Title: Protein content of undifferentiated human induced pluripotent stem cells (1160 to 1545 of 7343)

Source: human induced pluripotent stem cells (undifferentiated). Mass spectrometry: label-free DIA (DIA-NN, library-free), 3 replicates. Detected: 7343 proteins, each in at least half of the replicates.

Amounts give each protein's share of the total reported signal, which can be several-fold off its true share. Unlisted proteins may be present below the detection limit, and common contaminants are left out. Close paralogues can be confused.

MYO1B: 130 ppm; QPRT: 130 ppm; CWC22: 130 ppm; PTMA: 130 ppm; MRPS25: 130 ppm; WDR12: 130 ppm; ALDH6A1: 130 ppm; GCN1: 130 ppm; TJP2: 130 ppm; RAB18: 130 ppm; TM9SF2: 130 ppm; VTA1: 130 ppm; SARS2: 130 ppm; GTF3C5: 130 ppm; NOC4L: 130 ppm; WTAP: 130 ppm; RANGAP1: 130 ppm; GPC4: 130 ppm; RBBP4: 130 ppm; NAA16/NAA15: 130 ppm; CSNK2A2: 130 ppm; AURKB: 130 ppm.
TMCO1: 120 ppm; SSR3: 120 ppm; MAK16: 120 ppm; FIP1L1: 120 ppm; ZW10: 120 ppm; PPAN: 120 ppm; NOSIP: 120 ppm; CYRIB: 120 ppm; MRPS11: 120 ppm; TPM4: 120 ppm; SMCHD1: 120 ppm; MAPRE1: 120 ppm; DBT: 120 ppm; POLDIP2: 120 ppm; IWS1: 120 ppm; SAMM50: 120 ppm; SRSF4: 120 ppm; COPB2: 120 ppm; ACADM: 120 ppm; ECPAS: 120 ppm; RPRD1A: 120 ppm; PLEC: 120 ppm.
DPF2: 120 ppm; ARL3: 120 ppm; XPO5: 120 ppm; UGDH: 120 ppm; SLTM: 120 ppm; TMPO: 120 ppm; AP2A2: 120 ppm; POLR1C: 120 ppm; DNAJB6: 120 ppm; RAB14: 120 ppm; EPCAM: 120 ppm; HADHB: 120 ppm; TAGLN: 120 ppm; VSNL1: 120 ppm; CLU: 120 ppm; PAFAH1B1: 120 ppm; TXNDC12: 120 ppm; AGK: 120 ppm; AIMP1: 120 ppm; CSTF1: 120 ppm; SALL4: 120 ppm; CPSF2: 120 ppm.
CDS2: 120 ppm; NLE1: 120 ppm; MTAP: 120 ppm; PPA1: 120 ppm; LAMA1: 120 ppm; UMPS: 120 ppm; OGA: 120 ppm; TIA1: 120 ppm; NCBP1: 120 ppm; RAB5A: 120 ppm; PARN: 120 ppm; CRYZ: 120 ppm; GJA1: 120 ppm; SEPTIN11: 120 ppm; SART3: 120 ppm; DLST: 120 ppm; CARS1: 120 ppm; PHIP: 120 ppm; SMS: 120 ppm; XPOT: 120 ppm; FARSB: 120 ppm; WDR77: 120 ppm.
SENP3: 120 ppm; WDR33: 120 ppm; FCF1: 120 ppm; RAVER1: 120 ppm; MRPS5: 120 ppm; GFM1: 120 ppm; ZNF207: 120 ppm; PICALM: 120 ppm; NUP62: 120 ppm; DNAJA2: 120 ppm; LRRC47: 120 ppm; WBP11: 120 ppm; TAGLN2: 120 ppm; RTCB: 110 ppm; NT5E: 110 ppm; C11orf98: 110 ppm; PLS3: 110 ppm; PSPH: 110 ppm; ME2: 110 ppm; CTBP2: 110 ppm; EBNA1BP2: 110 ppm; ZCCHC3: 110 ppm.
ABCF2: 110 ppm; NCSTN: 110 ppm; CDC5L: 110 ppm; IDE: 110 ppm; PDS5A: 110 ppm; NOL7: 110 ppm; ABHD12: 110 ppm; MRPS9: 110 ppm; GTPBP1: 110 ppm; SLC7A1: 110 ppm; DPM1: 110 ppm; MAN2A1: 110 ppm; CTPS1: 110 ppm; RHOA: 110 ppm; GLA: 110 ppm; STAG2: 110 ppm; NUP107: 110 ppm; HAT1: 110 ppm; MIPEP: 110 ppm; OSTC: 110 ppm; MTHFD2: 110 ppm; RRAS2: 110 ppm.
SCCPDH: 110 ppm; TMEM167A: 110 ppm; EIF3F: 110 ppm; EIF3I: 110 ppm; STT3B: 110 ppm; MINPP1: 110 ppm; LAMC1: 110 ppm; ALDH3A2: 110 ppm; LAMTOR3: 110 ppm; BEND3: 110 ppm; EEF1E1: 110 ppm; PMVK: 110 ppm; TXNL1: 110 ppm; TRIP12: 110 ppm; SAR1A: 110 ppm; PEPD: 110 ppm; CXADR: 110 ppm; RPLP2: 110 ppm; PTK7: 110 ppm; WDR5: 110 ppm; MTA1: 110 ppm; TCOF1: 110 ppm.
NOP16: 110 ppm; RCOR2: 110 ppm; RRP9: 110 ppm; CPSF6: 110 ppm; PUS7: 110 ppm; TNPO3: 110 ppm; LMAN2: 110 ppm; LRP1: 110 ppm; FARSA: 110 ppm; NDUFB9: 110 ppm; SART1: 110 ppm; UQCR10: 110 ppm; HSPA14: 110 ppm; NUP43: 110 ppm; ARF6: 110 ppm; RBM28: 110 ppm; CDCA7L: 110 ppm; RSU1: 110 ppm; ATP1B1: 110 ppm; EIF2S2: 110 ppm; DARS2: 110 ppm; DNAJC11: 110 ppm.
MFSD10: 110 ppm; RNMT: 110 ppm; CARHSP1: 110 ppm; LUM: 110 ppm; EXOSC6: 110 ppm; PFN2: 110 ppm; SUGT1: 110 ppm; SRPRA: 110 ppm; PRPSAP2: 110 ppm; CNP: 110 ppm; ARPC1A: 110 ppm; NAP1L4: 110 ppm; ACP1: 100 ppm; RBM10: 100 ppm; CHORDC1: 100 ppm; SCARF1: 100 ppm; CORO1B: 100 ppm; PSMD8: 100 ppm; LDAH: 100 ppm; P3H1: 100 ppm; RPP40: 100 ppm; NAT14: 100 ppm.
UBE2V1/UBE2V2: 100 ppm; CDCA8: 100 ppm; BAX: 100 ppm; SMARCD1: 100 ppm; DDX23: 100 ppm; UBXN4: 100 ppm; YWHAG: 100 ppm; NT5DC2: 100 ppm; GHITM: 100 ppm; AHCTF1: 100 ppm; AFDN: 100 ppm; PTGES2: 100 ppm; COTL1: 100 ppm; RFC2: 100 ppm; ADGRA2: 100 ppm; SIGMAR1: 100 ppm; DSP: 100 ppm; RPA2: 100 ppm; GPS1: 100 ppm; ESF1: 100 ppm; FLOT1: 100 ppm; VKORC1L1: 100 ppm.
NMT1: 100 ppm; VAT1L: 100 ppm; PALS2: 100 ppm; MSI1: 100 ppm; PDXDC1: 100 ppm; LRPAP1: 100 ppm; RAB34: 100 ppm; SEC23B: 100 ppm; TMOD3: 100 ppm; DNAJB11: 100 ppm; MYO3B: 100 ppm; FLOT2: 100 ppm; ECI2: 100 ppm; DIS3: 100 ppm; CAPN1: 99 ppm; NDUFB3: 99 ppm; RBBP5: 99 ppm; PLCG1: 99 ppm; PFKP: 99 ppm; TXNL4A: 99 ppm; APOBEC3B: 99 ppm; ARID1A: 99 ppm.
VPS4B: 99 ppm; XRCC1: 99 ppm; HSDL1: 99 ppm; NDUFS4: 99 ppm; DNAJC10: 98 ppm; ACSS3: 98 ppm; USP9Y/USP9X: 98 ppm; ATP5MK: 98 ppm; GPX1: 98 ppm; YTHDC1: 97 ppm; SNRPB2: 97 ppm; MRPS27: 97 ppm; ARMCX2: 97 ppm; MRPL23: 97 ppm; CUL4A: 97 ppm; MRPS22: 97 ppm; METAP1: 97 ppm; TSFM: 97 ppm; AP3D1: 97 ppm; SPOUT1: 97 ppm; CAPRIN1: 97 ppm; COPG2: 97 ppm.
MPST: 97 ppm; ERGIC1: 97 ppm; PSME3: 97 ppm; GRSF1: 97 ppm; TCERG1: 97 ppm; ZFR: 96 ppm; HMBS: 96 ppm; OXSR1: 96 ppm; MYG1: 96 ppm; LEMD3: 96 ppm; PRP4K: 96 ppm; MRPL19: 96 ppm; DHX36: 96 ppm; INCENP: 96 ppm; GSN: 96 ppm; LSM14B: 96 ppm; ASAH1: 96 ppm; MRPL38: 96 ppm; ACACA: 96 ppm; PSMB6: 96 ppm; MAGED2: 96 ppm; LAMTOR2: 96 ppm.
NUP214: 95 ppm; UFL1: 95 ppm; ANO10: 95 ppm; PRORP: 95 ppm; DCAF7: 95 ppm; ENOPH1: 95 ppm; EHMT1: 95 ppm; RRP1: 94 ppm; SALL2: 94 ppm; PTRH2: 94 ppm; EXOSC9: 94 ppm; ADAM10: 94 ppm; NPC1: 94 ppm; GALNT7: 94 ppm; KRT19: 94 ppm; TPP2: 93 ppm; EEF1B2: 93 ppm; NCAPD2: 93 ppm; NDUFV1: 93 ppm; DIDO1: 93 ppm; GLYR1: 93 ppm; EXOSC3: 93 ppm.
PPIF: 93 ppm; PUS1: 93 ppm; ADISSP: 93 ppm; COX20: 93 ppm; PSMD5: 93 ppm; TMEM214: 93 ppm; TRIM33: 93 ppm; ARHGEF2: 93 ppm; SEC13: 92 ppm; EXOSC7: 92 ppm; PPWD1: 92 ppm; ADD3: 92 ppm; NIF3L1: 92 ppm; KHDRBS3: 92 ppm; FBXO2: 91 ppm; MAL2: 91 ppm; ACAD8: 91 ppm; LAMB1: 91 ppm; TRIM24: 91 ppm; P3H3: 91 ppm; HPRT1: 91 ppm; CYP51A1: 91 ppm.
PWWP2A: 91 ppm; NAMPT: 91 ppm; STOM: 91 ppm; SERPINB6: 91 ppm; ATP6V1H: 91 ppm; RIDA: 91 ppm; NDUFA2: 91 ppm; MBOAT7: 90 ppm; SCAF4: 90 ppm; EARS2: 90 ppm; NDUFA12: 90 ppm; NVL: 90 ppm; SCFD1: 90 ppm; VPS35: 90 ppm; GNL3L: 90 ppm; MRPL22: 90 ppm; CDC40: 90 ppm; RBFOX2: 90 ppm; PBRM1: 90 ppm; EMC1: 90 ppm; CHTOP: 90 ppm; TUBAL3: 90 ppm.
ZMYM4: 89 ppm; COPS3: 89 ppm; PRPF38A: 89 ppm; PDCL3: 89 ppm; DDX19A/DDX19B: 89 ppm; GADD45GIP1: 89 ppm; MRPL24: 89 ppm; ARF5: 89 ppm; ACAA1: 89 ppm; GAR1: 89 ppm; CTPS2: 89 ppm; ADNP: 89 ppm; MYDGF: 89 ppm; MRPL45: 89 ppm; KPNA6: 89 ppm; PRPF38B: 89 ppm; TMEM205: 89 ppm; UBR4: 88 ppm; SRPRB: 88 ppm; YARS2: 88 ppm; PSMD7: 88 ppm; PDCD6IP: 88 ppm.
KPNA3: 88 ppm; CPOX: 88 ppm; COPS2: 88 ppm; LRRC40: 88 ppm; RRM1: 88 ppm; PRKCI: 87 ppm; DNAJC8: 87 ppm; EIF3H: 87 ppm; MAN2B1: 87 ppm; NUDT16L1: 87 ppm; OXCT1: 87 ppm; FIS1: 87 ppm.